== Drosophila melanogaster Arl2, ADP-ribosylation factor-like protein 2 [Q06849] ==

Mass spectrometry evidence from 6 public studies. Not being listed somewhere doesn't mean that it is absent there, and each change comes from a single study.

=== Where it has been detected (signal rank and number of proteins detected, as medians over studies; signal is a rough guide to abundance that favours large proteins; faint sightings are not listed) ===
  preblastoderm embryo extract | no. 730 of 2500 (1 study)
  S2R+ cells | no. 1300 of 4200 (1 study)
  prepupa | no. 2900 of 6900 (1 study)
  testis | no. 2700 of 5700 (1 study)

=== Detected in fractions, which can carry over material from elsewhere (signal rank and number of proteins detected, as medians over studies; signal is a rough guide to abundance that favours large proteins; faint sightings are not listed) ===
  L2-4 cells, cytoplasm | no. 500 of 3300 (1 study)
  L2-4 cells, membranes | no. 790 of 3900 (1 study)
  L2-4 cells, soluble nuclear extract | no. 960 of 3800 (1 study)

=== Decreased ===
  Fl(2)d knockdown vs lacZ control knockdown [Drosophila S2R+ cells]: 2× (n=4)

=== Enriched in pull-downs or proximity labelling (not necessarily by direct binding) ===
  dSTING-MiniTurbo pull-down vs EGFP control [streptavidin pull-downs of biotinylated proteins from Drosophila S2 cells]: 3.5× (n=6)